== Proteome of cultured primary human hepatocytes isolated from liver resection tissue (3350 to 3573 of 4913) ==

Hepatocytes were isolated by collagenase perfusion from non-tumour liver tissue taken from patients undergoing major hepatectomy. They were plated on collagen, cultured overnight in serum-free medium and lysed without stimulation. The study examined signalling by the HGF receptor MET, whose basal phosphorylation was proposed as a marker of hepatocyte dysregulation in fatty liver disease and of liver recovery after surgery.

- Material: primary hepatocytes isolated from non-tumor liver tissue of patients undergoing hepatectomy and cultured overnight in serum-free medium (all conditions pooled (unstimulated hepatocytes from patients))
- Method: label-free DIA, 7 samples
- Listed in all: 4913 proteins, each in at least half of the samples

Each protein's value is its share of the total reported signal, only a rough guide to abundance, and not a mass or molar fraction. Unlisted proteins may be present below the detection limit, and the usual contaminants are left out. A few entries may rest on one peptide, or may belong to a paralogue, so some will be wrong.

3350. Diacylglycerol O-acyltransferase 1 (DGAT1)	8.8 ppm
3351. Arylsulfatase B (ARSB)	8.8 ppm
3352. N-myc-interactor (NMI)	8.8 ppm
3353. HBS1-like protein (HBS1L)	8.8 ppm
3354. Mitofusin-1 (MFN1)	8.8 ppm
3355. WD repeat-containing protein 91 (WDR91)	8.8 ppm
3356. tRNA N(3)-cytidine methyltransferase METTL2B (METTL2B)	8.8 ppm
3357. Legumain (LGMN)	8.8 ppm
3358. HLA class II histocompatibility antigen, DQ beta 1 chain (HLA-DQB1)	8.8 ppm
3359. Gamma-aminobutyric acid receptor-associated protein-like 1 (GABARAPL1)	8.7 ppm
3360. TGF-beta-activated kinase 1 and MAP3K7-binding protein 1 (TAB1)	8.7 ppm
3361. Translation initiation factor eIF2B subunit alpha (EIF2B1)	8.7 ppm
3362. Sideroflexin-3 (SFXN3)	8.7 ppm
3363. Diphosphoinositol polyphosphate phosphohydrolase 1 (NUDT3)	8.7 ppm
3364. Transcription elongation factor SPT5 (SUPT5H)	8.7 ppm
3365. Tubulin-specific chaperone cofactor E-like protein (TBCEL)	8.7 ppm
3366. GTP-binding protein 10 (GTPBP10)	8.7 ppm
3367. Alpha-parvin (PARVA)	8.7 ppm
3368. Epidermal growth factor receptor kinase substrate 8 (EPS8)	8.7 ppm
3369. Protein disulfide isomerase CRELD1 (CRELD1)	8.7 ppm
3370. Peroxisomal membrane protein 11B (PEX11B)	8.7 ppm
3371. Mitogen-activated protein kinase kinase kinase kinase 4 (MAP4K4)	8.6 ppm
3372. DnaJ homolog subfamily B member 12 (DNAJB12)	8.6 ppm
3373. Cytosolic iron-sulfur assembly component 3 (CIAO3)	8.6 ppm
3374. Small ribosomal subunit protein mS27 (MRPS27)	8.6 ppm
3375. Protein mono-ADP-ribosyltransferase PARP14 (PARP14)	8.6 ppm
3376. Na(+)/citrate cotransporter (SLC13A5)	8.6 ppm
3377. TLC domain-containing protein 4 (TLCD4)	8.6 ppm
3378. Serine/threonine-protein kinase TAO3 (TAOK3)	8.6 ppm
3379. Pregnancy zone protein (PZP)	8.6 ppm
3380. FACT complex subunit SSRP1 (SSRP1)	8.6 ppm
3381. U4/U6 small nuclear ribonucleoprotein Prp3 (PRPF3)	8.6 ppm
3382. B-cell receptor-associated protein 29 (BCAP29)	8.5 ppm
3383. Large ribosomal subunit protein uL11m (MRPL11)	8.5 ppm
3384. RNA cytidine acetyltransferase (NAT10)	8.5 ppm
3385. Formylglycine-generating enzyme (SUMF1)	8.5 ppm
3386. Protein FAM83H (FAM83H)	8.5 ppm
3387. CTP synthase 2 (CTPS2)	8.5 ppm
3388. Myotubularin (MTM1)	8.5 ppm
3389. Transcriptional regulator QRICH1 (QRICH1)	8.5 ppm
3390. Endoplasmic reticulum lectin 1 (ERLEC1)	8.5 ppm
3391. Protein IMPACT (IMPACT)	8.5 ppm
3392. Structural maintenance of chromosomes protein 3 (SMC3)	8.5 ppm
3393. E3 ubiquitin-protein ligase makorin-2 (MKRN2)	8.5 ppm
3394. Adenosine 3'-phospho 5'-phosphosulfate transporter 1 (SLC35B2)	8.4 ppm
3395. Myeloid-associated differentiation marker (MYADM)	8.4 ppm
3396. Beta-chimaerin (CHN2)	8.4 ppm
3397. Alpha-galactosidase A (GLA)	8.4 ppm
3398. Nucleoporin Nup43 (NUP43)	8.4 ppm
3399. Rab-interacting lysosomal protein (RILP)	8.4 ppm
3400. Serine/threonine-protein kinase Nek7 (NEK7)	8.4 ppm
3401. Type-1 angiotensin II receptor-associated protein (AGTRAP)	8.4 ppm
3402. H/ACA ribonucleoprotein complex subunit 1 (GAR1)	8.4 ppm
3403. Uridine phosphorylase 1 (UPP1)	8.4 ppm
3404. Striatin-3 (STRN3)	8.4 ppm
3405. H/ACA ribonucleoprotein complex subunit 2 (NHP2)	8.4 ppm
3406. Treacle protein (TCOF1)	8.4 ppm
3407. Microtubule-associated protein RP/EB family member 2 (MAPRE2)	8.4 ppm
3408. Ribonuclease T2 (RNASET2)	8.4 ppm
3409. 2'-5'-oligoadenylate synthase 3 (OAS3)	8.3 ppm
3410. Vesicle-associated membrane protein 3 (VAMP3)	8.3 ppm
3411. Pleckstrin homology domain-containing family A member 6 (PLEKHA6)	8.3 ppm
3412. Endoplasmic reticulum-Golgi intermediate compartment protein 2 (ERGIC2)	8.3 ppm
3413. Perilipin-4 (PLIN4)	8.3 ppm
3414. CDGSH iron-sulfur domain-containing protein 3, mitochondrial (CISD3)	8.3 ppm
3415. C-C motif chemokine 20 (CCL20)	8.3 ppm
3416. Prefoldin subunit 4 (PFDN4)	8.3 ppm
3417. Endothelin-converting enzyme 1 (ECE1)	8.3 ppm
3418. Chitinase-3-like protein 1 (CHI3L1)	8.3 ppm
3419. Mitogen-activated protein kinase 8 (MAPK8)	8.3 ppm
3420. Protein-lysine N-trimethyltransferase SMYD5 (SMYD5)	8.3 ppm
3421. Vasodilator-stimulated phosphoprotein (VASP)	8.3 ppm
3422. Neurobeachin-like protein 1 (NBEAL1)	8.3 ppm
3423. CCR4-NOT transcription complex subunit 1 (CNOT1)	8.2 ppm
3424. LLGL scribble cell polarity complex component 2 (LLGL2)	8.2 ppm
3425. Serine/threonine-protein phosphatase 2A 65 kDa regulatory subunit A beta isoform (PPP2R1B)	8.2 ppm
3426. Small integral membrane protein 1 (SMIM1)	8.2 ppm
3427. DDB1- and CUL4-associated factor 7 (DCAF7)	8.2 ppm
3428. Mitochondrial tRNA-specific 2-thiouridylase 1 (TRMU)	8.2 ppm
3429. E3 ubiquitin-protein ligase RNF13 (RNF13)	8.2 ppm
3430. Anoctamin-1 (ANO1)	8.2 ppm
3431. Tyrosine-protein kinase Yes (YES1)	8.2 ppm
3432. Endophilin-B1 (SH3GLB1)	8.1 ppm
3433. Protein cholesin (CHLSN)	8.1 ppm
3434. Alpha-endosulfine (ENSA)	8.1 ppm
3435. ATP-dependent RNA helicase DDX39A (DDX39A)	8.1 ppm
3436. ATP-dependent RNA helicase SUPV3L1, mitochondrial (SUPV3L1)	8.1 ppm
3437. Galectin (LGALS8)	8.1 ppm
3438. Ensconsin (MAP7)	8.1 ppm
3439. Acyl-CoA (8-3)-desaturase (FADS1)	8.1 ppm
3440. 26S proteasome non-ATPase regulatory subunit 10 (PSMD10)	8.1 ppm
3441. RWD domain-containing protein 4 (RWDD4)	8.1 ppm
3442. Solute carrier family 2, facilitated glucose transporter member 1 (SLC2A1)	8.1 ppm
3443. Cholinesterase (BCHE)	8.1 ppm
3444. Axin interactor, dorsalization-associated protein (AIDA)	8.1 ppm
3445. Secernin-3 (SCRN3)	8.1 ppm
3446. ER membrane protein complex subunit 10 (EMC10)	8 ppm
3447. Signal transducer and activator of transcription 5A (STAT5A)	8 ppm
3448. Muscular LMNA-interacting protein (MLIP)	8 ppm
3449. Ras-related protein Rab-24 (RAB24)	8 ppm
3450. Beta-1,4-galactosyltransferase 1 (B4GALT1)	8 ppm
3451. Sodium-coupled neutral amino acid symporter 2 (SLC38A2)	8 ppm
3452. Leucine-rich repeat-containing protein 57 (LRRC57)	8 ppm
3453. Transmembrane protein 50A (TMEM50A)	8 ppm
3454. Nuclear pore complex protein Nup88 (NUP88)	8 ppm
3455. HEAT repeat-containing protein 3 (HEATR3)	8 ppm
3456. Cytosolic acyl coenzyme A thioester hydrolase (ACOT7)	8 ppm
3457. Uridine-cytidine kinase 2 (UCK2)	8 ppm
3458. GATOR2 complex protein MIOS (MIOS)	8 ppm
3459. Biotinidase (BTD)	8 ppm
3460. Conserved oligomeric Golgi complex subunit 1 (COG1)	7.9 ppm
3461. Arylamine N-acetyltransferase 2 (NAT2)	7.9 ppm
3462. Lysosomal cobalamin transporter ABCD4 (ABCD4)	7.9 ppm
3463. Aladin (AAAS)	7.9 ppm
3464. Deoxyhypusine hydroxylase (DOHH)	7.9 ppm
3465. Death domain-containing protein CRADD (CRADD)	7.9 ppm
3466. Sodium- and chloride-dependent GABA transporter 1 (SLC6A1)	7.9 ppm
3467. FK506-binding protein 15 (FKBP15)	7.9 ppm
3468. GTPase IMAP family member 4 (GIMAP4)	7.9 ppm
3469. Bis(5'-adenosyl)-triphosphatase ENPP4 (ENPP4)	7.9 ppm
3470. MMS19 nucleotide excision repair protein homolog (MMS19)	7.8 ppm
3471. Inositol monophosphatase 2 (IMPA2)	7.8 ppm
3472. SNARE-associated protein Snapin (SNAPIN)	7.8 ppm
3473. Alpha-ketoglutarate-dependent dioxygenase FTO (FTO)	7.8 ppm
3474. F-box only protein 22 (FBXO22)	7.8 ppm
3475. Actin-binding LIM protein 3 (ABLIM3)	7.8 ppm
3476. Complex I assembly factor TIMMDC1, mitochondrial (TIMMDC1)	7.8 ppm
3477. Reticulocalbin-2 (RCN2)	7.8 ppm
3478. Guanine nucleotide-binding protein-like 1 (GNL1)	7.8 ppm
3479. GRB10-interacting GYF protein 2 (GIGYF2)	7.8 ppm
3480. Protein-tyrosine sulfotransferase 2 (TPST2)	7.8 ppm
3481. Ribosome biogenesis protein BRX1 homolog (BRIX1)	7.8 ppm
3482. ADP-ribosylation factor-binding protein GGA1 (GGA1)	7.8 ppm
3483. Perilipin-1 (PLIN1)	7.7 ppm
3484. Centromere protein V (CENPV)	7.7 ppm
3485. ORM1-like protein 2 (ORMDL2)	7.7 ppm
3486. RNA-binding protein 10 (RBM10)	7.7 ppm
3487. Golgi-specific brefeldin A-resistance guanine nucleotide exchange factor 1 (GBF1)	7.7 ppm
3488. Biliverdin reductase A (BLVRA)	7.7 ppm
3489. AP-3 complex subunit delta-1 (AP3D1)	7.7 ppm
3490. Torsin-2A (TOR2A)	7.7 ppm
3491. EH domain-containing protein 3 (EHD3)	7.7 ppm
3492. S-adenosylmethionine-dependent nucleotide dehydratase RSAD2 (RSAD2)	7.7 ppm
3493. Lipid transferase CIDEB (CIDEB)	7.7 ppm
3494. Asparagine synthetase [glutamine-hydrolyzing] (ASNS)	7.7 ppm
3495. RalBP1-associated Eps domain-containing protein 1 (REPS1)	7.7 ppm
3496. Histone H1.1 (H1-1)	7.7 ppm
3497. FYVE and coiled-coil domain-containing protein 1 (FYCO1)	7.7 ppm
3498. Mothers against decapentaplegic homolog 1 (SMAD1/SMAD5)	7.7 ppm
3499. Ataxin-2 (ATXN2)	7.7 ppm
3500. Tumor necrosis factor receptor type 1-associated DEATH domain protein (TRADD)	7.7 ppm
3501. Lengsin (LGSN)	7.7 ppm
3502. Iron-sulfur cluster assembly 2 homolog, mitochondrial (ISCA2)	7.7 ppm
3503. Bcl-2-related ovarian killer protein (BOK)	7.7 ppm
3504. GTP-binding protein 1 (GTPBP1)	7.7 ppm
3505. Serine/threonine-protein phosphatase 2A 56 kDa regulatory subunit alpha isoform (PPP2R5A)	7.7 ppm
3506. Glutamate-rich WD repeat-containing protein 1 (GRWD1)	7.7 ppm
3507. Protein phosphatase 3 catalytic subunit alpha (PPP3CA)	7.7 ppm
3508. FMR1-interacting protein NUFIP2 (NUFIP2)	7.7 ppm
3509. Bactericidal permeability-increasing protein (BPI)	7.6 ppm
3510. Nucleoporin p58/p45 (NUP58)	7.6 ppm
3511. 6-pyruvoyl tetrahydrobiopterin synthase (PTS)	7.6 ppm
3512. FHF complex subunit HOOK interacting protein 2A (FHIP2A)	7.6 ppm
3513. SR-related and CTD-associated factor 4 (SCAF4)	7.6 ppm
3514. Dynactin subunit 6 (DCTN6)	7.6 ppm
3515. Lys-63-specific deubiquitinase BRCC36 (BRCC3)	7.6 ppm
3516. Solute carrier organic anion transporter family member 1B3 (SLCO1B3)	7.6 ppm
3517. Heparin cofactor 2 (SERPIND1)	7.6 ppm
3518. Transcription initiation factor IIB (GTF2B)	7.6 ppm
3519. Lipopolysaccharide-responsive and beige-like anchor protein (LRBA)	7.6 ppm
3520. Arginyl-tRNA--protein transferase 1 (ATE1)	7.6 ppm
3521. Dimethyladenosine transferase 1, mitochondrial (TFB1M)	7.6 ppm
3522. Apolipoprotein A-II (APOA2)	7.6 ppm
3523. GTP cyclohydrolase 1 (GCH1)	7.6 ppm
3524. 2'-5'-oligoadenylate synthase 1 (OAS1)	7.6 ppm
3525. Serine/arginine repetitive matrix protein 1 (SRRM1)	7.6 ppm
3526. Mitochondrial import receptor subunit TOM5 homolog (TOMM5)	7.6 ppm
3527. Methionine aminopeptidase 1 (METAP1)	7.5 ppm
3528. Complement component C8 gamma chain (C8G)	7.5 ppm
3529. Pseudouridylate synthase 7 homolog (PUS7)	7.5 ppm
3530. Ceramide transfer protein (CERT1)	7.5 ppm
3531. DnaJ homolog subfamily C member 13 (DNAJC13)	7.5 ppm
3532. GPI-anchor transamidase component PIGS (PIGS)	7.5 ppm
3533. Exocyst complex component 2 (EXOC2)	7.5 ppm
3534. Serine/threonine-protein phosphatase 2A catalytic subunit beta isoform (PPP2CB)	7.5 ppm
3535. Poly(A) polymerase alpha (PAPOLA/PAPOLB)	7.5 ppm
3536. Serine/threonine-protein kinase 38-like (STK38L)	7.5 ppm
3537. ATP-binding cassette sub-family D member 1 (ABCD1)	7.5 ppm
3538. Phosphatidylinositol 5-phosphate 4-kinase type-2 beta (PIP4K2B)	7.5 ppm
3539. Serine/threonine-protein kinase MRCK beta (CDC42BPB)	7.4 ppm
3540. THUMP domain-containing protein 1 (THUMPD1)	7.4 ppm
3541. Disintegrin and metalloproteinase domain-containing protein 10 (ADAM10)	7.4 ppm
3542. Multiple inositol polyphosphate phosphatase 1 (MINPP1)	7.4 ppm
3543. Nuclear pore complex protein Nup50 (NUP50)	7.4 ppm
3544. Large ribosomal subunit protein bL28m (MRPL28)	7.4 ppm
3545. Beta-2-syntrophin (SNTB2)	7.4 ppm
3546. Eukaryotic translation initiation factor 2D (EIF2D)	7.4 ppm
3547. Torsin-1B (TOR1B)	7.4 ppm
3548. Keratinocyte-associated transmembrane protein 2 (KCT2)	7.4 ppm
3549. Calcium/calmodulin-dependent protein kinase type 1 (CAMK1)	7.4 ppm
3550. Polypeptide N-acetylgalactosaminyltransferase 1 (GALNT1)	7.4 ppm
3551. Kinesin-like protein KIF1B (KIF1B)	7.4 ppm
3552. Calcium/calmodulin-dependent protein kinase type II subunit gamma (CAMK2G)	7.3 ppm
3553. BLOC-1-related complex subunit 5 (BORCS5)	7.3 ppm
3554. Small ribosomal subunit protein uS5m (MRPS5)	7.3 ppm
3555. Apoptosis-associated speck-like protein containing a CARD (PYCARD)	7.3 ppm
3556. Protein arginine methyltransferase NDUFAF7, mitochondrial (NDUFAF7)	7.3 ppm
3557. Hepatic and glial cell adhesion molecule (HEPACAM)	7.3 ppm
3558. Hepatocyte growth factor-like protein (MST1)	7.3 ppm
3559. 1-acylglycerol-3-phosphate O-acyltransferase ABHD5 (ABHD5)	7.3 ppm
3560. Intermembrane lipid transfer protein VPS13C (VPS13C)	7.3 ppm
3561. Dyslexia-associated protein KIAA0319-like protein (KIAA0319L)	7.3 ppm
3562. Folylpolyglutamate synthase, mitochondrial (FPGS)	7.3 ppm
3563. DNA repair protein XRCC1 (XRCC1)	7.3 ppm
3564. Glutamyl-tRNA(Gln) amidotransferase subunit A, mitochondrial (QRSL1)	7.3 ppm
3565. DNA-directed RNA polymerases I, II, and III subunit RPABC3 (POLR2H)	7.3 ppm
3566. Ras-related protein R-Ras (RRAS)	7.2 ppm
3567. COMM domain-containing protein 3 (COMMD3)	7.2 ppm
3568. Immunoglobulin heavy constant mu (IGHM)	7.2 ppm
3569. Astrocytic phosphoprotein PEA-15 (PEA15)	7.2 ppm
3570. Actin-histidine N-methyltransferase (SETD3)	7.2 ppm
3571. Desmoglein-3 (DSG3)	7.2 ppm
3572. Exosome complex component RRP45 (EXOSC9)	7.2 ppm
3573. CD2 antigen cytoplasmic tail-binding protein 2 (CD2BP2)	7.2 ppm